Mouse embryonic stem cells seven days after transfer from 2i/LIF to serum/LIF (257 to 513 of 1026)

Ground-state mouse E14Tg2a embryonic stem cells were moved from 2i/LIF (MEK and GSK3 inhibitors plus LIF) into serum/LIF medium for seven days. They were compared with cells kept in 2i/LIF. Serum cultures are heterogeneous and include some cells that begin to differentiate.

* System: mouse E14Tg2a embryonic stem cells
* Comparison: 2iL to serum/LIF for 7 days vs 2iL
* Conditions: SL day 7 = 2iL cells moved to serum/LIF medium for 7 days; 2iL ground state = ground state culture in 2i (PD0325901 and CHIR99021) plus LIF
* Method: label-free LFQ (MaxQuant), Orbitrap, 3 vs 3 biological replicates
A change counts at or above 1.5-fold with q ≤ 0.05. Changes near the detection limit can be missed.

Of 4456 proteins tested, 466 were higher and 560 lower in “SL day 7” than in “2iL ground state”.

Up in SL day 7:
* Bifunctional methylenetetrahydrofolate dehydrogenase/cyclohydrolase, mitochondrial (Mthfd2) [P18155]	3.1-fold, 3/3 agree, q=4e-06
* Glutathione S-transferase omega-1 (Gsto1) [O09131]	3.1-fold, 3/3 agree, q=0.0003
* Piezo-type mechanosensitive ion channel component 1 (Piezo1) [E2JF22]	3.1-fold, 3/3 agree, q=0.001
* Annexin A1 (Anxa1) [P10107]	3.1-fold, 3/3 agree, q=4e-07
* Annexin A6 (Anxa6) [P14824]	3.1-fold, 3/3 agree, q=1e-07
* Golgi-associated plant pathogenesis-related protein 1 (Glipr2) [Q9CYL5]	3.1-fold, 3/3 agree, q=5e-06
* Purine nucleoside phosphorylase (Pnp) [P23492]	3.1-fold, 3/3 agree, q=1e-07
* Perilipin-2 (Plin2) [P43883]	3-fold, 3/3 agree, q=0.0003
* Pyrroline-5-carboxylate reductase 3 (Pycr3) [Q9DCC4]	2.9-fold, 3/3 agree, q=4e-05
* Bone marrow stromal antigen 2 (Bst2) [Q8R2Q8]	2.9-fold, 3/3 agree, q=1e-05
* Sorbitol dehydrogenase (Sord) [Q64442]	2.9-fold, 3/3 agree, q=0.0001
* Synaptosomal-associated protein 47 (Snap47) [Q8R570]	2.9-fold, 3/3 agree, q=1e-05
* Ubiquitin carboxyl-terminal hydrolase MINDY-3 (Mindy3) [Q9CV28]	2.9-fold, 3/3 agree, q=0.0004
* Broad substrate specificity ATP-binding cassette transporter ABCG2 (Abcg2) [Q7TMS5]	2.9-fold, 3/3 agree, q=3e-05
* Dual specificity protein phosphatase 3 (Dusp3) [Q9D7X3]	2.9-fold, 3/3 agree, q=4e-05
* Cathepsin Z (Ctsz) [Q9WUU7]	2.8-fold, 3/3 agree, q=4e-05
* Procathepsin L (Ctsl) [P06797]	2.8-fold, 3/3 agree, q=3e-05
* Zinc finger CCHC domain-containing protein 3 (Zcchc3) [Q8BPK2]	2.8-fold, 3/3 agree, q=0.0002
* Tax1-binding protein 1 homolog (Tax1bp1) [Q3UKC1]	2.7-fold, 3/3 agree, q=0.0001
* Ubiquitin carboxyl-terminal hydrolase isozyme L1 (Uchl1) [Q9R0P9]	2.7-fold, 3/3 agree, q=3e-07
* Integrin alpha-3 (Itga3) [Q62470]	2.7-fold, 3/3 agree, q=9e-05
* Heat shock 70 kDa protein 1B (Hspa1b/Hspa1a) [P17879]	2.7-fold, 3/3 agree, q=3e-05
* Prolyl 4-hydroxylase subunit alpha-1 (P4ha1) [Q60715]	2.7-fold, 3/3 agree, q=1e-05
* ATP-dependent 6-phosphofructokinase, liver type (Pfkl) [P12382]	2.6-fold, 3/3 agree, q=3e-07
* Ubiquitin carboxyl-terminal hydrolase 28 (Usp28) [Q5I043]	2.6-fold, 3/3 agree, q=2e-07
* Paralemmin-3 (Palm3) [A2TJV2]	2.6-fold, 3/3 agree, q=2e-06
* Solute carrier family 2, facilitated glucose transporter member 1 (Slc2a1) [P17809]	2.6-fold, 3/3 agree, q=1e-06
* Growth factor receptor-bound protein 7 (Grb7) [Q03160]	2.6-fold, 3/3 agree, q=1e-06
* Coactosin-like protein (Cotl1) [Q9CQI6]	2.6-fold, 3/3 agree, q=5e-06
* Fibronectin type III and SPRY domain-containing protein 1 (Fsd1) [Q7TPM6]	2.5-fold, 3/3 agree, q=0.0008
* Zinc finger protein 532 (Znf532) [Q6NXK2]	2.5-fold, 3/3 agree, q=4e-05
* Nesprin-1 (Syne1) [Q6ZWR6]	2.5-fold, 3/3 agree, q=0.03
* Recombining binding protein suppressor of hairless (Rbpj) [P31266]	2.5-fold, 3/3 agree, q=6e-06
* Dihydropyrimidinase-related protein 2 (Dpysl2) [O08553]	2.5-fold, 3/3 agree, q=1e-06
* Tubulin beta-6 chain (Tubb6) [Q922F4]	2.5-fold, 3/3 agree, q=7e-07
* Myosin-10 (Myh10) [Q61879]	2.5-fold, 3/3 agree, q=1e-07
* Peptidyl-prolyl cis-trans isomerase FKBP11 (Fkbp11) [Q9D1M7]	2.4-fold, 3/3 agree, q=0.0003
* Periphilin-1 (Pphln1) [Q8K2H1]	2.4-fold, 3/3 agree, q=5e-05
* Ubiquitin carboxyl-terminal hydrolase 15 (Usp15) [Q8R5H1]	2.4-fold, 3/3 agree, q=1e-06
* LINE-1 retrotransposable element ORF1 protein (Lire1) [P11260]	2.4-fold, 3/3 agree, q=7e-07
* General transcription factor IIH subunit 1 (Gtf2h1) [Q9DBA9]	2.3-fold, 3/3 agree, q=0.0007
* Cysteine and glycine-rich protein 2 (Csrp2) [P97314]	2.3-fold, 3/3 agree, q=2e-06
* PHD finger protein 6 (Phf6) [Q9D4J7]	2.3-fold, 3/3 agree, q=1e-05
* Mediator of RNA polymerase II transcription subunit 14 (Med14) [A2ABV5]	2.3-fold, 3/3 agree, q=0.0004
* Glycine dehydrogenase (decarboxylating), mitochondrial (Gldc) [Q91W43]	2.3-fold, 3/3 agree, q=1e-07
* Thioredoxin-interacting protein (Txnip) [Q8BG60]	2.3-fold, 3/3 agree, q=0.002
* Flotillin-2 (Flot2) [Q60634]	2.3-fold, 3/3 agree, q=0.009
* 3-mercaptopyruvate sulfurtransferase (Mpst) [Q99J99]	2.3-fold, 3/3 agree, q=0.0002
* Hyaluronan mediated motility receptor (Hmmr) [Q00547]	2.3-fold, 3/3 agree, q=3e-06
* Galactokinase (Galk1) [Q9R0N0]	2.3-fold, 3/3 agree, q=3e-07
* Aspartate--tRNA ligase, mitochondrial (Dars2) [Q8BIP0]	2.3-fold, 3/3 agree, q=0.0001
* Ras GTPase-activating-like protein IQGAP2 (Iqgap2) [Q3UQ44]	2.3-fold, 3/3 agree, q=0.002
* Developmental pluripotency-associated protein 4 (Dppa4) [Q8CCG4]	2.3-fold, 3/3 agree, q=0.0004
* Kelch domain-containing protein 4 (Klhdc4) [Q921I2]	2.2-fold, 3/3 agree, q=1e-05
* Filamin-A (Flna) [Q8BTM8]	2.2-fold, 3/3 agree, q=6e-08
* High mobility group nucleosome-binding domain-containing protein 5 (Hmgn5) [Q9JL35]	2.2-fold, 3/3 agree, q=0.0004
* eEF1A lysine and N-terminal methyltransferase (Mettl13) [Q91YR5]	2.2-fold, 3/3 agree, q=6e-05
* Long-chain-fatty-acid--CoA ligase 4 (Acsl4) [Q9QUJ7]	2.2-fold, 3/3 agree, q=1e-05
* Sodium bicarbonate cotransporter 3 (Slc4a7) [Q8BTY2]	2.2-fold, 3/3 agree, q=0.002
* Protein Hook homolog 1 (Hook1) [Q8BIL5]	2.2-fold, 3/3 agree, q=4e-05
* Flotillin-1 (Flot1) [O08917]	2.2-fold, 3/3 agree, q=0.0001
* tRNA (guanine(27)-N(2))-dimethyltransferase (Trmt1l) [A2RSY6]	2.2-fold, 3/3 agree, q=0.002
* Protein phosphatase 1A (Ppm1a) [P49443]	2.1-fold, 3/3 agree, q=9e-07
* Protein FAM162A (Fam162a) [Q9D6U8]	2.1-fold, 3/3 agree, q=1e-05
* Destrin (Dstn) [Q9R0P5]	2.1-fold, 3/3 agree, q=2e-07
* Desmoplakin (Dsp) [E9Q557]	2.1-fold, 3/3 agree, q=0.002
* Ataxin-10 (Atxn10) [P28658]	2.1-fold, 3/3 agree, q=8e-07
* Ribosome-recycling factor, mitochondrial (Mrrf) [Q9D6S7]	2.1-fold, 3/3 agree, q=0.0009
* CD151 antigen (Cd151) [O35566]	2.1-fold, 3/3 agree, q=0.03
* Prelamin-A/C (Lmna) [P48678]	2.1-fold, 3/3 agree, q=3e-06
* Gamma-glutamylcyclotransferase (Ggct) [Q9D7X8]	2.1-fold, 3/3 agree, q=0.003
* Unconventional myosin-XVIIIa (Myo18a) [Q9JMH9]	2.1-fold, 3/3 agree, q=5e-05
* Actin, alpha cardiac muscle 1 (Actc1/Acta1) [P68033]	2.1-fold, 3/3 agree, q=0.0003
* Lipoma-preferred partner homolog (Lpp) [Q8BFW7]	2.1-fold, 3/3 agree, q=0.0002
* Tubulin beta-3 chain (Tubb3) [Q9ERD7]	2-fold, 3/3 agree, q=1e-05
* Glycerol-3-phosphate dehydrogenase 1-like protein (Gpd1l) [Q3ULJ0]	2-fold, 3/3 agree, q=0.0005
* Kelch repeat and BTB domain-containing protein 8 (Kbtbd8) [Q3UQV5]	2-fold, 3/3 agree, q=0.0004
* Ephrin type-A receptor 2 (Epha2) [Q03145]	2-fold, 3/3 agree, q=0.0002
* Transcription factor E3 (Tfe3/Mitf) [Q64092]	2-fold, 3/3 agree, q=0.0003
* Thioredoxin-related transmembrane protein 1 (Tmx1) [Q8VBT0]	2-fold, 3/3 agree, q=0.005
* PRA1 family protein 3 (Arl6ip5) [Q8R5J9]	2-fold, 3/3 agree, q=0.0005
* Soluble lamin-associated protein of 75 kDa (Fam169a) [Q5XG69]	2-fold, 3/3 agree, q=0.0001
* Obscurin (Obscn) [A2AAJ9]	2-fold, 3/3 agree, q=0.005
* Microtubule-associated protein 1A (Map1a) [Q9QYR6]	2-fold, 3/3 agree, q=0.01
* Zinc finger, MYND-type containing 8 (Zmynd8) [A2A483]	2-fold, 3/3 agree, q=0.005
* SWI/SNF-related matrix-associated actin-dependent regulator of chromatin subfamily A-like protein 1 (Smarcal1) [Q8BJL0]	2-fold, 3/3 agree, q=0.01
* Microprocessor complex subunit DGCR8 (Dgcr8) [Q9EQM6]	2-fold, 3/3 agree, q=0.0002
* Polyhomeotic-like protein 1 (Phc1) [Q64028]	2-fold, 3/3 agree, q=0.0001
* LINE-1 type transposase domain-containing protein 1 (L1td1) [Q587J6]	2-fold, 3/3 agree, q=3e-07
* Filamin-B (Flnb) [Q80X90]	2-fold, 3/3 agree, q=1e-07
* Alpha-actinin-4 (Actn4) [P57780]	2-fold, 3/3 agree, q=7e-07
* CTTNBP2 N-terminal-like protein (Cttnbp2nl) [Q99LJ0]	2-fold, 3/3 agree, q=0.007
* Cell growth-regulating nucleolar protein (Lyar) [Q08288]	2-fold, 3/3 agree, q=6e-07
* Sin3 histone deacetylase corepressor complex component SDS3 (Suds3) [Q8BR65]	2-fold, 3/3 agree, q=0.04
* Importin-8 (Ipo8) [Q7TMY7]	2-fold, 3/3 agree, q=0.0003
* Bromodomain adjacent to zinc finger domain protein 1A (Baz1a) [O88379]	2-fold, 3/3 agree, q=0.0005
* C-terminal-binding protein 2 (Ctbp2) [P56546]	2-fold, 3/3 agree, q=7e-06
* Prenylcysteine oxidase 1-like (Pcyox1l) [Q8C7K6]	2-fold, 3/3 agree, q=0.0003
* Beta-actin-like protein 2 (Actbl2) [Q8BFZ3]	1.9-fold, 3/3 agree, q=0.03
* E3 ubiquitin-protein ligase UHRF1 (Uhrf1) [Q8VDF2]	1.9-fold, 3/3 agree, q=5e-06
* Rhophilin-2 (Rhpn2) [Q8BWR8]	1.9-fold, 3/3 agree, q=0.0003
* Ubiquilin-2 (Ubqln2) [Q9QZM0]	1.9-fold, 3/3 agree, q=2e-05
* Gem-associated protein 6 (Gemin6) [Q9CX53]	1.9-fold, 3/3 agree, q=0.0006
* HECT-type E3 ubiquitin transferase (Herc1) [E9PZP8]	1.9-fold, 3/3 agree, q=0.004
* 2-iminobutanoate/2-iminopropanoate deaminase (Rida) [P52760]	1.9-fold, 3/3 agree, q=0.005
* Phosphoglucomutase-1 (Pgm1) [Q9D0F9]	1.9-fold, 3/3 agree, q=1e-05
* Cationic amino acid transporter 3 (Slc7a3) [P70423]	1.9-fold, 3/3 agree, q=0.0002
* Glutaredoxin-2, mitochondrial (Glrx2) [Q923X4]	1.9-fold, 3/3 agree, q=0.01
* Regulation of nuclear pre-mRNA domain-containing protein 1A (Rprd1a) [Q8VDS4]	1.9-fold, 3/3 agree, q=0.004

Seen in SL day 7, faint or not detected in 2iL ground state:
* Leucine-rich repeat flightless-interacting protein 1 (Lrrfip1) [Q3UZ39]	3/3 replicates
* FAT atypical cadherin 1 (Fat1) [F2Z4A3]	3/3 replicates
* Coronin-1A (Coro1a) [O89053]	3/3 replicates
* Phostensin (Ppp1r18) [Q8BQ30]	3/3 replicates
* Guanylate-binding protein 2 (Gbp2) [Q9Z0E6]	3/3 replicates
* Protein GOLM2 (Golm2) [Q6P2L7]	3/3 replicates
* Alpha-catulin (Ctnnal1) [O88327]	3/3 replicates
* Ornithine decarboxylase (Odc1) [P00860]	3/3 replicates
* Pleckstrin homology-like domain family A member 2 (Phlda2) [O08969]	3/3 replicates
* Rho GDP-dissociation inhibitor 2 (Arhgdib) [Q61599]	3/3 replicates
* Agrin (Agrn) [A2ASQ1]	3/3 replicates
* Zinc finger HIT domain-containing protein 2 (Znhit2) [Q9QY66]	3/3 replicates
* Huntingtin-interacting protein 1-related protein (Hip1r) [Q9JKY5]	3/3 replicates
* Proline and serine-rich protein 1 (Proser1) [Q5PRE5]	3/3 replicates
* Mediator of RNA polymerase II transcription subunit 12 (Med12) [A2AGH6]	3/3 replicates
* Zinc finger protein 346 (Znf346) [Q9R0B7]	3/3 replicates
* Tetraspanin-9 (Tspan9) [Q8BJU2]	3/3 replicates
* Zinc finger protein 518B (Znf518b) [B2RRE4]	3/3 replicates
* Protein GPR107 (Gpr107) [Q8BUV8]	3/3 replicates
* Desmin (Des) [P31001]	3/3 replicates

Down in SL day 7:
* Branched-chain-amino-acid aminotransferase, cytosolic (Bcat1) [P24288]	3.3-fold, 3/3 agree, q=6e-08
* Protein Niban 1 (Niban1) [Q3UW53]	3.3-fold, 3/3 agree, q=2e-05
* Core histone macro-H2A.1 (Macroh2a1) [Q9QZQ8]	3.2-fold, 3/3 agree, q=2e-07
* Heat shock protein beta-8 (Hspb8) [Q9JK92]	3.2-fold, 3/3 agree, q=0.002
* Beta-hexosaminidase subunit alpha (Hexa) [P29416]	3.2-fold, 3/3 agree, q=0.001
* Transcription factor ETV6 (Etv6) [P97360]	3.2-fold, 3/3 agree, q=0.0005
* Insulin-like growth factor 2 mRNA-binding protein 3 (Igf2bp3) [Q9CPN8]	3.2-fold, 3/3 agree, q=1e-07
* Lymphocyte antigen 75 (Ly75) [Q60767]	3.1-fold, 3/3 agree, q=1e-05
* Lysine-specific demethylase 2B (Kdm2b) [Q6P1G2]	3.1-fold, 3/3 agree, q=7e-06
* Testin (Tes) [P47226]	3.1-fold, 3/3 agree, q=1e-05
* Hexokinase-1 (Hk1) [P17710]	3.1-fold, 3/3 agree, q=1e-07
* Lysine-specific demethylase 3B (Kdm3b) [Q6ZPY7]	3.1-fold, 3/3 agree, q=5e-07
* Cystatin-B (Cstb) [Q62426]	3.1-fold, 3/3 agree, q=1e-06
* Zfp640 [F8VQA3]	3.1-fold, 3/3 agree, q=8e-05
* Peptidyl-prolyl cis-trans isomerase C (Ppic) [P30412]	3-fold, 3/3 agree, q=1e-05
* Gamma-aminobutyric acid receptor-associated protein-like 2 (Gabarapl2) [P60521]	3-fold, 3/3 agree, q=7e-07
* Acylglycerol kinase, mitochondrial (Agk) [Q9ESW4]	3-fold, 3/3 agree, q=1e-07
* Histone acetyltransferase KAT6B (Kat6b) [Q8BRB7]	3-fold, 3/3 agree, q=5e-06
* 3-beta-hydroxysteroid-Delta(8),Delta(7)-isomerase (Ebp) [P70245]	2.9-fold, 3/3 agree, q=1e-05
* SUN domain-containing protein 2 (Sun2) [Q8BJS4]	2.9-fold, 3/3 agree, q=9e-05
* Catalase (Cat) [P24270]	2.9-fold, 3/3 agree, q=7e-08
* Spartin (Spart) [Q8R1X6]	2.9-fold, 3/3 agree, q=0.01
* Glutathione reductase, mitochondrial (Gsr) [P47791]	2.9-fold, 3/3 agree, q=2e-06
* Coiled-coil domain-containing protein 43 (Ccdc43) [Q9CR29]	2.9-fold, 3/3 agree, q=1e-06
* Palladin (Palld) [Q9ET54]	2.8-fold, 3/3 agree, q=7e-05
* DNA repair endonuclease XPF (Ercc4) [Q9QZD4]	2.8-fold, 3/3 agree, q=0.003
* Stearoyl-CoA desaturase 2 (Scd2) [P13011]	2.8-fold, 3/3 agree, q=2e-05
* Glutathione S-transferase Mu 2 (Gstm2) [P15626]	2.8-fold, 3/3 agree, q=4e-07
* Ferritin light chain 1 (Ftl1) [P29391]	2.8-fold, 3/3 agree, q=7e-07
* Ubiquinol-cytochrome-c reductase complex assembly factor 3 (Uqcc3) [Q8K2T4]	2.8-fold, 2/2 agree, q=0.0004
* Four and a half LIM domains protein 3 (Fhl3) [Q9R059]	2.7-fold, 3/3 agree, q=1e-05
* Annexin A4 (Anxa4) [P97429]	2.7-fold, 3/3 agree, q=7e-07
* Acetyl-coenzyme A synthetase, cytoplasmic (Acss2) [Q9QXG4]	2.7-fold, 2/2 agree, q=0.0004
* Peroxisomal 2,4-dienoyl-CoA reductase [(3E)-enoyl-CoA-producing] (Decr2) [Q9WV68]	2.7-fold, 3/3 agree, q=0.003
* Guanine nucleotide-binding protein subunit alpha-13 (Gna13) [P27601]	2.7-fold, 3/3 agree, q=1e-06
* NADH-cytochrome b5 reductase 1 (Cyb5r1) [Q9DB73]	2.7-fold, 3/3 agree, q=5e-05
* Putative phospholipase B-like 2 (Plbd2) [Q3TCN2]	2.7-fold, 3/3 agree, q=0.003
* Alpha-adducin (Add1) [Q9QYC0]	2.7-fold, 3/3 agree, q=1e-05
* Isocitrate dehydrogenase [NADP], mitochondrial (Idh2) [P54071]	2.7-fold, 3/3 agree, q=1e-07
* Cysteine-rich protein 1 (Crip1) [P63254]	2.7-fold, 3/3 agree, q=0.0001
* Transmembrane protein 231 (Tmem231) [Q3U284]	2.7-fold, 2/2 agree, q=0.0002
* Prostaglandin reductase 1 (Ptgr1) [Q91YR9]	2.7-fold, 3/3 agree, q=2e-06
* GTPase KRas (Kras) [P32883]	2.6-fold, 3/3 agree, q=8e-05
* Bifunctional epoxide hydrolase 2 (Ephx2) [P34914]	2.6-fold, 3/3 agree, q=1e-05
* Serine/threonine-protein kinase N1 (Pkn1) [P70268]	2.6-fold, 3/3 agree, q=7e-05
* Rho guanine nucleotide exchange factor 18 (Arhgef18) [Q6P9R4]	2.6-fold, 3/3 agree, q=8e-07
* Schlafen family member 9 (Slfn9) [B1ARD6]	2.6-fold, 3/3 agree, q=5e-05
* Adenylate kinase 4, mitochondrial (Ak4) [Q9WUR9]	2.6-fold, 3/3 agree, q=1e-06
* Choline transporter-like protein 1 (Slc44a1) [Q6X893]	2.5-fold, 3/3 agree, q=0.0004
* Histone-lysine N-methyltransferase 2B (Kmt2b) [O08550]	2.5-fold, 3/3 agree, q=0.003
* Argininosuccinate synthase (Ass1) [P16460]	2.5-fold, 3/3 agree, q=6e-08
* Isovaleryl-CoA dehydrogenase, mitochondrial (Ivd) [Q9JHI5]	2.5-fold, 3/3 agree, q=0.0002
* Isocitrate dehydrogenase [NADP] cytoplasmic (Idh1) [O88844]	2.5-fold, 3/3 agree, q=6e-07
* Leucyl-cystinyl aminopeptidase (Lnpep) [Q8C129]	2.5-fold, 3/3 agree, q=0.0004
* G-rich sequence factor 1 (Grsf1) [Q8C5Q4]	2.5-fold, 3/3 agree, q=1e-05
* Inactive hydroxysteroid dehydrogenase-like protein 1 (Hsdl1) [Q8BTX9]	2.5-fold, 3/3 agree, q=0.002
* Propionyl-CoA carboxylase beta chain, mitochondrial (Pccb) [Q99MN9]	2.5-fold, 3/3 agree, q=0.0002
* Glutaredoxin-1 (Glrx) [Q9QUH0]	2.5-fold, 3/3 agree, q=0.0001
* Polypeptide N-acetylgalactosaminyltransferase 2 (Galnt2) [Q6PB93]	2.5-fold, 3/3 agree, q=0.0009
* Band 4.1-like protein 1 (Epb41l1) [Q9Z2H5]	2.5-fold, 3/3 agree, q=2e-05
* Glutathione peroxidase 7 (Gpx7) [Q99LJ6]	2.5-fold, 2/2 agree, q=0.0009
* Cytochrome b-c1 complex subunit 6, mitochondrial (Uqcrh) [P99028]	2.4-fold, 3/3 agree, q=0.0001
* Dedicator of cytokinesis protein 1 (Dock1) [Q8BUR4]	2.4-fold, 3/3 agree, q=0.0006
* Centromere protein V (Cenpv) [Q9CXS4]	2.4-fold, 3/3 agree, q=5e-06
* Zinc finger protein 292 (Zfp292) [Q9Z2U2]	2.4-fold, 3/3 agree, q=2e-05
* Histone H2A (H2afy2) [E9Q4Z0]	2.4-fold, 3/3 agree, q=0.0002
* Inhibitor of Bruton tyrosine kinase (Ibtk) [Q6ZPR6]	2.4-fold, 3/3 agree, q=0.007
* Cytosol aminopeptidase (Lap3) [Q9CPY7]	2.4-fold, 3/3 agree, q=1e-07
* HCLS1-binding protein 3 (Hs1bp3) [Q3TC93]	2.4-fold, 3/3 agree, q=4e-05
* Ubiquitin carboxyl-terminal hydrolase 37 (Usp37) [Q8C0R0]	2.4-fold, 3/3 agree, q=0.0002
* Disabled homolog 2-interacting protein (Dab2ip) [Q3UHC7]	2.4-fold, 3/3 agree, q=0.0009
* Zinc finger protein 706 (Znf706) [Q9D115]	2.4-fold, 2/2 agree, q=0.003
* Aminomethyltransferase, mitochondrial (Amt) [Q8CFA2]	2.4-fold, 3/3 agree, q=3e-07
* Adhesion G protein-coupled receptor E5 (Adgre5) [Q9Z0M6]	2.3-fold, 3/3 agree, q=0.0001
* Zinc finger protein 936 (Zfp936) [F6QN44]	2.3-fold, 3/3 agree, q=0.0003
* Ribonuclease P protein subunit p25 (Rpp25) [Q91WE3]	2.3-fold, 3/3 agree, q=2e-05
* Nicotinate-nucleotide pyrophosphorylase [carboxylating] (Qprt) [Q91X91]	2.3-fold, 2/2 agree, q=0.0007
* Solute carrier family 12 member 7 (Slc12a7) [Q9WVL3]	2.3-fold, 3/3 agree, q=1e-05
* Cytochrome b-c1 complex subunit 9 (Uqcr10) [Q8R1I1]	2.3-fold, 3/3 agree, q=2e-05
* UDP-N-acetylhexosamine pyrophosphorylase-like protein 1 (Uap1l1) [Q3TW96]	2.3-fold, 3/3 agree, q=1e-05
* Cathepsin B (Ctsb) [P10605]	2.3-fold, 3/3 agree, q=4e-06
* Malectin (Mlec) [Q6ZQI3]	2.3-fold, 3/3 agree, q=1e-06
* Tubulin alpha-3 chain (Tuba3a) [P05214]	2.3-fold, 3/3 agree, q=4e-05
* Interferon-inducible protein AIM2 (Aim2) [Q91VJ1]	2.3-fold, 3/3 agree, q=5e-05
* LLGL scribble cell polarity complex component 2 (Llgl2) [Q3TJ91]	2.3-fold, 3/3 agree, q=8e-05
* N-acetyl-D-glucosamine kinase (Nagk) [Q9QZ08]	2.3-fold, 3/3 agree, q=7e-05
* SOSS complex subunit C (Inip) [Q3TXT3]	2.3-fold, 3/3 agree, q=0.0003
* Folliculin (Flcn) [Q8QZS3]	2.3-fold, 3/3 agree, q=0.0009
* Signal transducing adapter molecule 1 (Stam) [P70297]	2.3-fold, 3/3 agree, q=0.0009
* Phospholipid hydroperoxide glutathione peroxidase GPX4 (Gpx4) [O70325]	2.3-fold, 3/3 agree, q=3e-06
* Centrosomal protein of 55 kDa (Cep55) [Q8BT07]	2.2-fold, 3/3 agree, q=2e-05
* Proto-oncogene tyrosine-protein kinase Src (Src) [P05480]	2.2-fold, 3/3 agree, q=7e-05
* Beta-hexosaminidase subunit beta (Hexb) [P20060]	2.2-fold, 3/3 agree, q=1e-05
* Cytochrome b-245 chaperone 1 (Cybc1) [Q3TYS2]	2.2-fold, 3/3 agree, q=9e-05
* Lysine-specific demethylase 3A (Kdm3a) [Q6PCM1]	2.2-fold, 3/3 agree, q=6e-07
* CGG triplet repeat-binding protein 1 (Cggbp1) [Q8BHG9]	2.2-fold, 3/3 agree, q=3e-06
* Kynurenine--oxoglutarate transaminase 3 (Kyat3) [Q71RI9]	2.2-fold, 3/3 agree, q=0.0002
* NADH dehydrogenase [ubiquinone] iron-sulfur protein 6, mitochondrial (Ndufs6) [P52503]	2.2-fold, 3/3 agree, q=0.03
* Tyrosine-protein kinase Yes (Yes1) [Q04736]	2.2-fold, 3/3 agree, q=5e-05
* Zinc finger protein 1005 (Zfp1005) [A2AU83]	2.2-fold, 3/3 agree, q=0.009
* Cytochrome c, somatic (Cycs) [P62897]	2.2-fold, 3/3 agree, q=5e-07
* Cytochrome c oxidase assembly factor 3 homolog, mitochondrial (Coa3) [Q9D2R6]	2.2-fold, 3/3 agree, q=0.002
* tRNA (adenine(58)-N(1))-methyltransferase catalytic subunit TRMT61A (Trmt61a) [Q80XC2]	2.2-fold, 3/3 agree, q=0.0006
* Calcineurin-binding protein cabin-1 (Cabin1) [G3X8Q1]	2.2-fold, 3/3 agree, q=0.01
* Cell division control protein 45 homolog (Cdc45) [Q9Z1X9]	2.2-fold, 3/3 agree, q=0.0006
* Flavin reductase (NADPH) (Blvrb) [Q923D2]	2.2-fold, 3/3 agree, q=8e-05
* Rho GTPase-activating protein 17 (Arhgap17) [Q3UIA2]	2.1-fold, 3/3 agree, q=0.0002
* N-acetylglucosamine-6-phosphate deacetylase (Amdhd2) [Q8JZV7]	2.1-fold, 3/3 agree, q=7e-05
* KN motif and ankyrin repeat domain-containing protein 2 (Kank2) [Q8BX02]	2.1-fold, 3/3 agree, q=0.002

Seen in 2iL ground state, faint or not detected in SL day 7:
* Late secretory pathway protein AVL9 homolog (Avl9) [Q80U56]	3/3 replicates
* Signal peptidase complex subunit 3 (Spcs3) [Q9D365]	3/3 replicates
* Protein FAM107B (Fam107b) [Q3TGF2]	3/3 replicates
* AT-rich interactive domain-containing protein 1B (Arid1b) [E9Q4N7]	3/3 replicates
* Bis(monoacylglycero)phosphate synthase CLN5 (Cln5) [Q3UMW8]	3/3 replicates
* Synergin gamma (Synrg) [Q5SV85]	3/3 replicates
* NACHT, LRR and PYD domains-containing protein 4F (Nlrp4f) [Q66X05]	3/3 replicates
* ETS-related transcription factor Elf-3 (Elf3) [Q3UPW2]	3/3 replicates
* Kynurenine--oxoglutarate transaminase 1 (Kyat1) [Q8BTY1]	3/3 replicates
* Thioredoxin-related transmembrane protein 4 (Tmx4) [Q8C0L0]	3/3 replicates
* Hydroxylysine kinase (Hykk) [Q5U5V2]	3/3 replicates
* Inositol polyphosphate 5-phosphatase OCRL (Ocrl) [Q6NVF0]	3/3 replicates
* R3H and coiled-coil domain-containing protein 1 (R3hcc1) [Q8BSI6]	3/3 replicates
* Raftlin (Rftn1) [Q6A0D4]	3/3 replicates
* Phosphatidylinositol 3,4,5-trisphosphate 3-phosphatase and dual-specificity protein phosphatase PTEN (Pten) [O08586]	3/3 replicates
* CXXC-type zinc finger protein 5 (Cxxc5) [Q91WA4]	3/3 replicates
* von Willebrand factor A domain-containing protein 8 (Vwa8) [Q8CC88]	3/3 replicates
* PABIR family member 2 (Pabir2) [Q6NZE7]	3/3 replicates
* Trinucleotide repeat-containing gene 6A protein (Tnrc6a) [Q3UHK8]	3/3 replicates